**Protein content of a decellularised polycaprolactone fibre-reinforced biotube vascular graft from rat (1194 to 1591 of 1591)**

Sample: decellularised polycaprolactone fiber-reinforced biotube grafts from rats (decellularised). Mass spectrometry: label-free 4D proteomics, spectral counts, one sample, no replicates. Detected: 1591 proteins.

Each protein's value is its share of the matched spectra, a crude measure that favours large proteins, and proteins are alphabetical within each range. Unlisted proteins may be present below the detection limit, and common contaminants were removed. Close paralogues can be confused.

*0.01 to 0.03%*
Nuclear factor of activated T-cells 1 (A0ABK0LCC3); Ig-like domain-containing protein (AABR07061001.1) [A0A0G2K3L5]; P-type phospholipid transporter (Abca1) [A0A8I5ZLK5]; ATP-binding cassette sub-family B member 6 (Abcb6) [O70595]; ATP-binding cassette sub-family C member 9 (Abcc9) [Q63563]; ATP-binding cassette sub-family F member 1 (Abcf1) [Q6MG08]; ATP binding cassette subfamily F member 2 (Abcf2) [A0A096MIV5]; Active breakpoint cluster region-related protein (Abr) [A0A0G2JTR4]; Long-chain specific acyl-CoA dehydrogenase, mitochondrial (Acadl) [P15650]; Acetyl-CoA acetyltransferase, mitochondrial (Acat1) [P17764]; Golgi resident protein GCP60 (Acbd3) [Q7TNY6]; Apoptotic chromatin condensation inducer in the nucleus (Acin1) [E9PST5]; Cytoplasmic aconitate hydratase (Aco1) [Q63270]; Peroxisomal acyl-coenzyme A oxidase 3 (Acox3) [Q63448]; Lysosomal acid phosphatase (Acp2) [P20611]; Tartrate-resistant acid phosphatase type 5 (Acp5) [P29288]; Long-chain-fatty-acid--CoA ligase 4 (Acsl4) [O35547]; Alpha-centractin (Actr1a) [P85515]; Disintegrin and metalloproteinase domain-containing protein 10 (Adam10) [Q10743]; ADAM metallopeptidase with thrombospondin type 1 motif, 2 (Adamts2) [D3ZTE7]; Alpha-adducin (Add1) [Q63028]; Gamma-adducin (Add3) [Q62847]; Adhesion G protein-coupled receptor E5 (Adgre5) [A0ABK0LY89]; AFG3 like matrix AAA peptidase subunit 2 (Afg3l2) [F1LN92]; Aldehyde dehydrogenase family 16 member A1 (Aldh16a1) [Q3T1L0]; Aldehyde dehydrogenase, mitochondrial (Aldh2) [P11884]; Aldehyde dehydrogenase family 3 member B1 (Aldh3b1) [Q5XI42].
Dol-P-Glc:Glc(2)Man(9)GlcNAc(2)-PP-Dol alpha-1,2-glucosyltransferase (Alg10b) [O88788]; Alpha-1,3/1,6-mannosyltransferase ALG2 (Alg2) [A6KJG8]; Mannosyltransferase (Alg9) [A0ABK0LJG1]; Progressive ankylosis homolog (Mouse) (Ank) [A6JMX7]; Ankyrin 1 (Ank1) [A0A8I5ZJ94]; Acidic leucine-rich nuclear phosphoprotein 32 family member A (Anp32a) [P49911]; Annexin A3 (Anxa3) [P14669]; AP complex subunit sigma (Ap1s2) [A0A8I5ZVG9]; Amyloid beta A4 precursor protein-binding family B member 1-interacting protein (Apbb1ip) [A0ABK0L790]; Adenine phosphoribosyltransferase (Aprt) [P36972]; Arf-GAP with Rho-GAP domain, ANK repeat and PH domain-containing protein 1 (Arap1) [A0A8I6AQA1]; ADP-ribosylation factor GTPase-activating protein 2 (Arfgap2) [Q3MID3]; Brefeldin A-inhibited guanine nucleotide-exchange protein 1 (Arfgef1) [D4A631]; Arginase-1 (Arg1) [P07824]; Rho GTPase activating protein 1 (Arhgap1) [A0A0G2JYR5]; Rho guanine nucleotide exchange factor 1 (Arhgef1) [Q9Z1I6]; Actin-related protein 2/3 complex subunit 3 (Arpc3_predicted) [A6J198]; Actin-related protein 2/3 complex subunit 5-like protein (Arpc5l) [A1L108]; Acid ceramidase (Asah1) [Q6P7S1]; Aspartate-beta-hydroxylase (Asph) [A0ABK0M848]; ATP synthase F(0) complex subunit k, mitochondrial (Atp5mk) [Q9JJW3]; Probable phospholipid-transporting ATPase IIB (Atp9b) [D4ABB8]; BAR/IMD domain-containing adapter protein 2 (Baiap2) [Q6GMN2]; D-beta-hydroxybutyrate dehydrogenase, mitochondrial (Bdh1) [P29147]; Flavin reductase (NADPH) (Blvrb) [A0A8I5ZUN1]; Basigin (Bsg) [P26453]; Tyrosine-protein kinase (Btk) [A0A0G2K6M9].
Complement component C8 beta chain (C8b) [P55314]; Calcium homeostasis modulator protein 5 (Calhm5) [Q5FWS4]; Calmodulin-1 (Calm1) [P0DP29]; Calcium/calmodulin-dependent protein kinase type II subunit gamma (Camk2g) [P11730]; Calpain-6 (Capn6) [O88501]; Caspase recruitment domain-containing protein 19 (Card19) [A0A0G2K7J6]; Calcium-regulated heat stable protein 1 (Carhsp1) [Q9WU49]; Caveolae-associated protein 2 (Cavin2) [Q66H98]; Cell division cycle and apoptosis regulator protein 1 (Ccar1) [D4A2P1]; PAT complex subunit CCDC47 (Ccdc47) [Q5U2X6]; Coiled-coil domain-containing protein 80 (Ccdc80) [Q6QD51]; Coiled-coil domain-containing protein 90B, mitochondrial (Ccdc90b) [Q4V897]; CD34 antigen (Predicted) (Cd34) [A0A0G2K983]; ADP-ribosyl cyclase/cyclic ADP-ribose hydrolase 1 (Cd38) [Q64244]; T-cell surface glycoprotein CD4 (Cd4) [P05540]; CD63 antigen (Cd63) [P28648]; CD82 antigen (Cd82) [O70352]; Complement component C1q receptor (Cd93) [Q9ET61]; hyaluronoglucosaminidase (Cemip2) [A0A0G2JZA7]; Chromodomain-helicase-DNA-binding protein 4 (Chd4) [E9PU01]; Creatine kinase M-type (Ckm) [P00564]; CLPTM1 regulator of GABA type A receptor forward trafficking (Clptm1) [A0ABK0M049]; Collagen type VIII alpha 1 chain (Col8a1) [A0A8I6AA24]; Coatomer subunit epsilon (Cope) [A6KA59]; Coatomer subunit gamma-2 (Copg2) [D4ABY2]; Cytochrome c oxidase subunit 7A2-like, mitochondrial (Cox7a2l) [A0A8I6GHX2]; Copine-8 (Cpne8) [B5DEX3].
Carboxypeptidase Q (Cpq) [Q6IRK9]; Tyrosine-protein kinase CSK (Csk) [P32577]; Casein kinase I isoform alpha (Csnk1a1) [P97633]; Cystatin-B (Cstb) [P01041]; Carboxypeptidase (Ctsa) [A6JXC2]; Cathepsin D (Ctsd) [P24268]; Similar to Small inducible cytokine B13 (CXCL13) (B lymphocyte chemoattractant) (CXC chemokine BLC) (Cxcl13) [A6K673]; Cytochrome b5 type B (Cyb5b) [P04166]; Cytochrome P450 20A1 (Cyp20a1) [Q6P7D4]; Cytochrome P450 4F5 (Cyp4f5) [P51870]; Disabled homolog 2 (Dab2) [O88797]; Dynactin subunit 1 (Dctn1) [P28023]; Dynactin subunit 4 (Dctn4) [Q9QUR2]; DDRGK domain-containing protein 1 (Ddrgk1) [D3ZAS9]; ATP-dependent RNA helicase (Ddx18) [Q5XHY0]; ATP-dependent RNA helicase DDX42 (Ddx42) [A0A8I5ZLP6]; Sphingolipid delta(4)-desaturase DES1 (Degs1) [Q5XIF5]; Dehydrogenase/reductase SDR family member 4 (Dhrs4) [Q8VID1]; Dihydrolipoyllysine-residue acetyltransferase component of pyruvate dehydrogenase complex, mitochondrial (Dlat) [P08461]; DnaJ homolog subfamily B member 11 (Dnajb11) [Q6TUG0]; DnaJ homolog subfamily C member 10 (Dnajc10) [Q498R3]; Dedicator of cytokinesis 11 (Dock11) [A0A0G2JV16]; Cytoplasmic dynein 1 intermediate chain 2 (Dync1i2) [Q62871]; Dynein light chain 1, cytoplasmic (Dynll1) [P63170]; Elongation factor 1-beta (Eef1b2) [A6IPG1]; EF-hand domain-containing protein D2 (Efhd2) [Q4FZY0]; EH domain binding protein 1-like 1 (Ehbp1l1) [A0A8I5ZY32].
Eukaryotic translation initiation factor 3 subunit D (Eif3d) [Q6AYK8]; Eukaryotic translation initiation factor 3 subunit I (Eif3i) [B0BNA7]; Elongator complex protein 3 (Elp3) [D4ACM1]; ER membrane protein complex subunit 4 (Emc4) [A6HP48]; Emerin (Emd) [Q63190]; Alpha-enolase (Eno1) [P04764]; Small nuclear ribonucleoprotein G (ENSRNOG00000063333) [A0A8I6AAH0]; Ectonucleoside triphosphate diphosphohydrolase 2 (Entpd2) [O35795]; Endoplasmic reticulum resident protein 44 (Erp44) [A6KJF6]; Electron transfer flavoprotein subunit beta (Etfb) [Q68FU3]; Exo/endonuclease G (Exog) [A0ABK0LY75]; Protein FAM162A (Fam162a) [Q4QQV3]; Small ribosomal subunit protein eS30 (Fau) [P62864]; rRNA 2'-O-methyltransferase fibrillarin (Fbl) [P22509]; Fibulin-1 (Fbln1) [D3ZQ25]; Fibulin-5 (Fbln5) [Q9WVH8]; High affinity immunoglobulin epsilon receptor subunit gamma (Fcer1g) [P20411]; Low affinity immunoglobulin gamma Fc region receptor III (Fcgr3) [P27645]; Ficolin-1 (Fcn1) [Q9WTS8]; Ferrochelatase (Fech) [A0A8I6GEM4]; Fibromodulin (Fmod) [P50609]; Ferric-chelate reductase 1 (Frrs1) [A0A8I6A9S0]; Far upstream element binding protein 3 (Fubp3) [G3V829]; RNA-binding protein FUS (Fus) [F7FDP3]; Tyrosine-protein kinase Fyn (Fyn) [Q62844]; Galactokinase (Galk1) [A0A8I6ARU6]; Glycine--tRNA ligase (Gars1) [Q5I0G4].
Golgi brefeldin A resistant guanine nucleotide exchange factor 1 (Gbf1) [F1M8X9]; Glycerophosphodiester phosphodiesterase 1 (Gde1) [Q9JL55]; Vitamin K-dependent gamma-carboxylase (Ggcx) [O88496]; N-acetyllactosaminide alpha-1,3-galactosyltransferase (Ggta1) [Q3L7M0]; Growth hormone-inducible transmembrane protein (Ghitm) [Q5XIA8]; Golgi apparatus protein 1 (Glg1) [Q62638]; Glutaredoxin-3 (Glrx3) [Q9JLZ1]; Guanine nucleotide-binding protein G(i) subunit alpha-3 (Gnai3) [P08753]; Guanine nucleotide-binding protein G(q) subunit alpha (Gnaq) [P82471]; Guanine nucleotide-binding protein subunit gamma (Gng12) [A0A8I6GAY3]; Guanine nucleotide-binding protein subunit gamma (Gng2) [A6KKL4]; Glucosamine-6-phosphate isomerase (Gnpda1) [A0A8I6AB87]; Golgin subfamily A member 4 (Golga4) [Q5U4E6]; Golgin subfamily A member 7 (Golga7) [Q6AYQ1]; Golgi transport 1B (Golt1b) [B0BNB0]; Golgi-associated PDZ and coiled-coil motif-containing protein (Gopc) [A0A8I5ZTW6]; Glycerol-3-phosphate dehydrogenase [NAD(+)], cytoplasmic (Gpd1) [O35077]; Growth factor receptor-bound protein 10 (Grb10) [P0CE43]; Glutathione S-transferase alpha-3 (Gsta3) [P04904]; Glutathione S-transferase Mu 2 (Gstm2) [P08010]; Beta-glucuronidase (Gusb) [P06760]; Histone H1.0 (H1-0) [P43278]; Tyrosine-protein kinase HCK (Hck) [P50545]; Hepatoma-derived growth factor (Hdgf) [Q8VHK7]; Hexokinase-2 (Hk2) [P27881]; Heterogeneous nuclear ribonucleoprotein C (Hnrnpc) [G3V9R8]; Heterogeneous nuclear ribonucleoprotein H2 (Hnrnph2) [Q6AY09].
Heterogeneous nuclear ribonucleoprotein L-like (Hnrnpll) [A0ABK0M262]; 3-hydroxyacyl-CoA dehydrogenase type-2 (Hsd17b10) [O70351]; Heat shock protein family A (Hsp70) member 12B (Hspa12b) [A0A8I5Y935]; Heat shock 70 kDa protein 4 (Hspa4) [O88600]; Serine protease HTRA3 (Htra3) [D3ZA76]; Huntingtin (Htt) [P51111]; Hypoxia up-regulated protein 1 (Hyou1) [Q63617]; Isocitrate dehydrogenase [NAD] subunit beta, mitochondrial (Idh3B) [Q68FX0]; Immediate early response 3-interacting protein 1 (Ier3ip1) [P85007]; Importin 8 (Ipo8) [A0A0G2K6J6]; E3 ubiquitin-protein ligase (Itch) [A0A0G2K9T1]; Integrin alpha-7 (Itga7) [Q63258]; Tyrosine-protein kinase (Jak1) [A6JRN2]; Lysine--tRNA ligase (Kars1) [Q5XIM7]; ER lumen protein-retaining receptor (Kdelr3) [F1LPB5]; Kinesin-1 heavy chain (Kif5b) [Q2PQA9]; Cytosol aminopeptidase (Lap3) [Q68FS4]; Lipopolysaccharide-binding protein (Lbp) [Q63313]; Galectin-3-binding protein (Lgals3bp) [O70513]; Galectin-9 (Lgals9) [P97840]; Hormone-sensitive lipase (Lipe) [P15304]; Lethal(2) giant larvae protein homolog 1 (Llgl1) [Q8K4K5]; Lysophosphatidylglycerol acyltransferase 1 (Lpgat1) [F1LTX8]; Lipoma-preferred partner homolog (Lpp) [Q5XI07]; Leucine-rich PPR motif-containing protein, mitochondrial (Lrpprc) [Q5SGE0]; Leucine rich repeat containing 25 (Lrrc25) [A0A8I5ZL91]; Lysozyme C-1 (Lyz1) [P00697].
Cation-dependent mannose-6-phosphate receptor (M6pr) [Q6AY20]; non-specific serine/threonine protein kinase (Map4k4) [A0A0G2K7W4]; MAP7 domain-containing protein 1 (Map7d1) [A0A8I5ZM56]; Matrin-3 (Matr3) [P43244]; Leukocyte receptor cluster member 4 (Mboat7) [G3V7N6]; Methyl-CpG-binding protein 2 (Mecp2) [Q00566]; Microfibril associated protein 2 (Mfap2) [A0ABK0LJW2]; Alpha-1,6-mannosyl-glycoprotein 2-beta-N-acetylglucosaminyltransferase (Mgat2) [Q09326]; [F-actin]-monooxygenase MICAL1 (Mical1) [D3ZBP4]; Macrophage migration inhibitory factor (Mif) [P30904]; Matrix metalloproteinase-19 (Mmp19) [A6KSI7]; Multimerin 2 (Mmrn2) [A0A8I6GHU7]; Protein MON2 homolog (Mon2) [D3ZCG3]; RNA helicase (Mov10) [A6K3P8]; Membrane-spanning 4-domains, subfamily A, member 6B (Ms4a6bl1) [A6I096]; ATP synthase F(0) complex subunit a (Mt-atp6) [P05504]; Metaxin-1 (Mtx1) [A0A0G2JU49]; Murinoglobulin-1 (Mug1) [Q03626]; Myosin-binding protein C, slow-type (Mybpc1) [Q63518]; Gamma-soluble NSF attachment protein (Napg) [A6IXL2]; NADH dehydrogenase [ubiquinone] 1 alpha subcomplex subunit 10, mitochondrial (Ndufa10) [Q561S0]; NADH dehydrogenase [ubiquinone] 1 alpha subcomplex subunit 11 (Ndufa11) [Q80W89]; NADH dehydrogenase [ubiquinone] 1 alpha subcomplex subunit 2 (Ndufa2) [D3ZS58]; NADH dehydrogenase [ubiquinone] 1 alpha subcomplex subunit 6 (Ndufa6) [D4A3V2]; NADH dehydrogenase [ubiquinone] 1 beta subcomplex subunit 1 (Ndufb1) [P0DN35]; Serine/threonine-protein kinase Nek7 (Nek7) [D3ZBE5]; Na(+)/H(+) exchange regulatory cofactor NHE-RF2 (Nherf2) [Q920G2].
Protein Niban 1 (Niban1) [Q9ESN0]; Nidogen-1 (Nid1) [P08460]; Nucleoside diphosphate kinase B (Nme2) [P19804]; Nucleolar protein 6 (Nol6) [A0A0G2QC27]; Vesicle-fusing ATPase (Nsf) [Q9QUL6]; Nuclear pore membrane glycoprotein 210 (Nup210) [P11654]; Protein RoBo-1 (O55006); Obscurin, cytoskeletal calmodulin and titin-interacting RhoGEF (Obscn) [A0A0G2JUP3]; OCIA domain-containing protein 1 (Ociad1) [Q5XIG4]; Dynamin-like GTPase OPA1, mitochondrial (Opa1) [Q2TA68]; Osteoclast-stimulating factor 1 (Ostf1) [Q6P686]; Ig gamma-2C chain C region (P20762); P2X purinoceptor 7 (P2rx7) [Q64663]; Platelet-activating factor acetylhydrolase IB subunit alpha (Pafah1b1) [P63004]; Parvin, beta (Parvb) [A0A8I5Y6N4]; Poly(rC) binding protein 2 (Pcbp2) [A0A8I6AP00]; Phosphoenolpyruvate carboxykinase (Pck2) [F1LQJ7]; Proliferating cell nuclear antigen (Pcna) [P04961]; Procollagen C-endopeptidase enhancer 1 (Pcolce) [O08628]; Choline-phosphate cytidylyltransferase A (Pcyt1a) [P19836]; Protein RRP5 homolog (Pdcd11) [D3ZNI3]; Pyruvate dehydrogenase E1 component subunit beta, mitochondrial (Pdhb) [P49432]; PDZ and LIM domain protein 1 (Pdlim1) [P52944]; PDZ and LIM domain protein 4 (Pdlim4) [P36202]; Sister chromatid cohesion protein PDS5 homolog B (Pds5b) [Q6TRW4]; Pyridoxal-dependent decarboxylase domain-containing protein 1 (Pdxdc1) [A0A1W2Q6L1]; ATP-dependent 6-phosphofructokinase, platelet type (Pfkp) [P47860].
GPI-anchor transamidase component PIGS (Pigs) [Q5XI31]; GPI-anchor transamidase component PIGU (Pigu) [Q8CHJ1]; Phosphatidylinositol 5-phosphate 4-kinase type-2 alpha (Pip4k2a) [Q9R0I8]; Phosphatidylinositol transfer protein alpha isoform (Pitpna) [P16446]; 1-phosphatidylinositol 4,5-bisphosphate phosphodiesterase gamma-2 (Plcg2) [P24135]; Phospholipase D1 (Pld1) [P70496]; Pleckstrin homology domain containing O2 (Plekho2) [D3Z9K4]; Plasminogen receptor (KT) (Plgrkt) [D4ACN8]; Procollagen-lysine,2-oxoglutarate 5-dioxygenase 1 (Plod1) [Q63321]; Phospholipid phosphatase 1 (Plpp1) [O08564]; Plastin-3 (Pls3) [Q63598]; Plexin-A1 (Plxna1) [A0A8I6AGW9]; Plexin-D1 (Plxnd1) [D4AA77]; Protein O-glucosyltransferase 3 (Poglut3) [Q566E5]; Protein kinase C alpha type (Prkca) [P05696]; Glucosidase 2 subunit beta (Prkcsh) [F7EM53]; Pre-mRNA-processing factor 19 (Prpf19) [Q9JMJ4]; Pre-mRNA-splicing factor 38B (Prpf38a) [D3ZGL5]; Pre-mRNA-splicing factor 38B (Prpf38b) [Q6AXY7]; Pre-mRNA processing factor 40 homolog A (Prpf40a) [A0A8I5ZVY5]; Ribose-phosphate pyrophosphokinase 1 (Prps1) [P60892]; Proteasome subunit alpha type-1 (Psma1) [P18420]; Proteasome subunit alpha type-5 (Psma5) [P34064]; Proteasome subunit beta type-1 (Psmb1) [P18421]; 26S proteasome regulatory subunit 4 (Psmc1) [P62193]; 26S proteasome regulatory subunit 6A (Psmc3) [Q63569]; 26S proteasome regulatory subunit 10B (Psmc6) [A6KDZ6].
26S proteasome non-ATPase regulatory subunit 11 (Psmd11) [F1LMZ8]; Proteasome activator complex subunit 1 (Psme1) [Q63797]; Proline-serine-threonine phosphatase-interacting protein 1 (Pstpip1) [B0BNK4]; Prostaglandin E synthase 3 (Ptges3) [P83868]; protein-tyrosine-phosphatase (Ptprj) [A0A0G2JXZ9]; Tumor-associated glycoprotein E4 (Pvr) [Q9R1E1]; Agrin (Q9JK93); Ras-related protein Rab-12 (Rab12) [P35284]; Ras-related protein Rab-8B (Rab8b) [P70550]; Ankycorbin (Rai14) [Q5U312]; E3 SUMO-protein ligase RanBP2 (Ranbp2) [A0A8I5YC36]; RAS p21 protein activator 4 (Rasa4) [D3ZQH9]; RNA-binding protein 14 (Rbm14) [M0R9Q1]; RNA-binding protein 39 (Rbm39) [Q5BJP4]; RNA binding motif protein, X-linked-like-1 (Rbmxl1) [D4AE41]; Recombination signal binding protein for immunoglobulin kappa J region (Rbpj) [A0ABK0M2A9]; Complement C5 (rCG_45574) [A6JUE2]; Signal peptidase complex subunit 3 (rCG_59085) [A6JPH3]; NADP-retinol dehydrogenase (Rdh11) [Q6TUD3]; Reversion-inducing-cysteine-rich protein with kazal motifs (Reck) [A0A8I5ZRL0]; Receptor expression-enhancing protein 5 (Reep5) [B2RZ37]; Protein RER1 (Rer1) [Q498C8]; Rho-related GTP-binding protein RhoB (Rhob) [P62747]; Regulator of microtubule dynamics protein 1 (Rmdn1) [Q4G069]; Ribonuclease inhibitor (Rnh1) [P29315]; Large ribosomal subunit protein eL34 (Rpl34) [P11250]; Large ribosomal subunit protein eL42 (Rpl36a) [P83883].
Small ribosomal subunit protein uS19 (Rps15) [P62845]; Small ribosomal subunit protein eS27-like (Rps27l) [P24051]; Small ribosomal subunit protein eS28 (Rps28) [P62859]; Small ribosomal subunit protein eS7 (Rps7) [P62083]; Ras-related GTP-binding protein (Rragd) [A0A9K3Y831]; RT1 class II, locus DMa (RT1-DMa) [M0RCN9]; RNA 3'-terminal phosphate cyclase (Rtca) [A0A8I6AF49]; Reticulon-3 (Rtn3) [Q6RJR6]; Protein S100-A9 (S100a9) [P50116]; Scaffold attachment factor B1 (Safb) [O88453]; Sterile alpha motif domain containing 9 like (Samd9l) [A0A0G2JVT8]; small monomeric GTPase (Sar1a) [A0A8I5ZTV6]; Secretory carrier-associated membrane protein (Scamp3) [E9PTW1]; Saccharopine dehydrogenase-like oxidoreductase (Sccpdh) [Q6AY30]; Thymidine phosphorylase (Sco2) [A0A8I5ZWG1]; SEC24 homolog A, COPII coat complex component (Sec24a) [D3ZZA8]; SEC24 homolog C, COPII coat complex component (Sec24c) [A0A0G2K626]; Septin-2 (Septin2) [Q91Y81]; Leukocyte elastase inhibitor A (Serpinb1a) [Q4G075]; Heparin cofactor 2 (Serpind1) [Q64268]; Glia-derived nexin (Serpine2) [P07092]; Splicing factor 3A subunit 1 (Sf3a1) [D3ZQM0]; Splicing factor 3B subunit 3 (Sf3b3) [E9PT66]; Sigma non-opioid intracellular receptor 1 (Sigmar1) [Q9R0C9]; SLAM family member 9 (Slamf9) [D3ZLA6]; Solute carrier family 12 member 7 (Slc12a7) [Q5RK27]; Solute carrier family 12 member 9 (Slc12a9) [Q66HR0].
Solute carrier family 15 member 4 (Slc15a4) [O09014]; Monocarboxylate transporter 4 (Slc16a3) [O35910]; Mitochondrial dicarboxylate carrier (Slc25a10) [O89035]; Mitochondrial glutamate carrier 1 (Slc25a22) [A0A0G2K5L2]; Sodium-independent sulfate anion transporter (Slc26a11) [F1M067]; Long-chain fatty acid transport protein 1 (Slc27a1) [P97849]; Equilibrative nucleoside transporter 1 (Slc29a1) [O54698]; Solute carrier family 2 member 6 (Slc2a6) [A0ABK0LPG5]; Zinc transporter 7 (Slc30a7) [Q5BJM8]; Proton-coupled amino acid transporter 1 (Slc36a1) [Q924A5]; Anion exchange protein 2 (Slc4a2) [P23347]; Sodium- and chloride-dependent taurine transporter (Slc6a6) [P31643]; Sarcolemmal membrane-associated protein (Slmap) [P0C219]; SWI/SNF related, matrix associated, actin dependent regulator of chromatin, subfamily a, member 5 (Smarca5) [A0A8I5ZQQ5]; Structural maintenance of chromosomes flexible hinge domain containing 1 (Smchd1) [A0A8I6GAU4]; Sphingomyelin phosphodiesterase 3 (Smpd3) [O35049]; Sorting nexin-2 (Snx2) [F7ENB2]; Vinexin (Sorbs3) [A6HTJ5]; Leukosialin (Spn) [P13838]; Signal peptide peptidase-like 2A (Sppl2a) [A0A0G2JYA3]; Proto-oncogene tyrosine-protein kinase Src (Src) [Q9WUD9]; Serine/arginine-rich splicing factor 3 (Srsf3) [Q0ZFS8]; Suppressor of tumorigenicity 7 protein (St7) [Q2IBD0]; Signal transducer and activator of transcription 5B (Stat5b) [P52632]; Steryl-sulfatase (Sts) [P15589]; FACT complex subunit (Supt16h) [D4A4J0]; Switching B-cell complex subunit SWAP70 (Swap70) [D3ZRE7].
Spectrin repeat containing, nuclear envelope family member 3 (Syne3) [A0ABK0KWW8]; Synaptojanin-2-binding protein (Synj2bp) [Q9WVJ4]; E3 ubiquitin-protein ligase synoviolin (Syvn1) [A6HZC0]; Transgelin (Tagln) [P31232]; Thrombospondin-2 (Thbs2) [D4A2G6]; Thyroid hormone receptor-associated protein 3 (Thrap3) [Q5M7V8]; Translocase of inner mitochondrial membrane 17b (Timm17b) [A0A8J8XD91]; Mitochondrial import inner membrane translocase subunit TIM23 (Timm23-ps8) [A0A8I6AW24]; Transmembrane emp24 domain-containing protein 1 (Tmed1) [Q5BK85]; Transmembrane emp24 protein transport domain containing 4 (Predicted), isoform CRA_b (Tmed4) [A6IKS4]; Protein kish (Tmem167a) [A6I4N8]; Transmembrane protein 205 (Tmem205) [A6JNV8]; Transmembrane protein 263 (Tmem263) [A0A8I6AQR3]; Transmembrane protein with metallophosphoesterase domain (Tmppe) [A0A8I6A1H4]; Thioredoxin-related transmembrane protein 2 (Tmx2) [Q5XIK2]; Troponin T, fast skeletal muscle (Tnnt3) [P09739]; Toll-interacting protein (Tollip) [A2RUW1]; Mitochondrial import receptor subunit TOM70 (Tomm70) [Q75Q39]; DNA topoisomerase 1 (Top1) [Q9WUL0]; Tropomyosin beta chain (Tpm2) [P58775]; Trans-Golgi network integral membrane protein TGN38 (Ttgn1) [P19814]; Tubulin alpha-1C chain (Tuba1c) [Q6AYZ1]; protein disulfide-isomerase (Txndc5) [A0ABK0M279]; Ubiquitin-like modifier-activating enzyme 5 (Uba5) [Q5M7A4]; Ubiquitin-conjugating enzyme E2, J1 (Ube2j1) [A0A8I6A9S4]; Ubiquitin conjugating enzyme E2 V1 (Ube2v1l1) [A0ABK0LZ33]; E3 ubiquitin-protein ligase UBR4 (Ubr4) [Q2TL32].
Ufm1-specific protease 2 (Ufsp2) [Q5XIB4]; Protein unc-93 homolog B1 (Unc93b1) [A6HYP4]; Utrophin (Utrn) [G3V7L1]; Vesicle-associated membrane protein 7 (Vamp7) [Q9JHW5]; Vesicle-associated membrane protein-associated protein B (Vapb) [Q9Z269]; Proto-oncogene vav (Vav1) [P54100]; Vitamin K epoxide reductase complex subunit 1-like protein 1 (Vkorc1l1) [Q6TEK3]; Pantetheinase (Vnn1) [F7FPD6]; VPS35 endosomal protein-sorting factor-like (Vps35l) [Q5XI83]; Vacuolar protein sorting 4 homolog B (Vps4b) [A0ABK0L781]; von Willebrand factor (Vwf) [Q62935]; WD repeat and FYVE domain-containing protein 1 (Wdfy1) [A0A0G2K3L8]; WDFY family member 4 (Wdfy4) [D4A748]; WD repeat domain 36 (Wdr36) [F1MA04]; WD repeat-containing protein 81 (Wdr81) [D4A929]; Exportin 7 (Xpo7) [A0A0G2JWA3]; Synaptobrevin homolog YKT6 (Ykt6) [Q5EGY4]; YTH domain-containing family protein (Ythdf2) [Q1JU70]; 14-3-3 protein epsilon (Ywhae) [P62260]; Zinc finger CCCH-type antiviral protein 1 (Zc3hav1) [Q8K3Y6].